# PF3D7_1434500 – Midasin, Plasmodium falciparum

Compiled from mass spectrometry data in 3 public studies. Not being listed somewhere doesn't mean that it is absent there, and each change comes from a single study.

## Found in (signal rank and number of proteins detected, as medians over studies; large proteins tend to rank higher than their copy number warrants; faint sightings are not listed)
  gametocytes: no. 950 of 4300 (1 study)
  asexual blood stage (Plasmodium falciparum with Homo sapiens): no. 1200 of 5900 (1 study)
  cultured cells: no. 1800 of 3800 (2 studies, 1300 to 2200)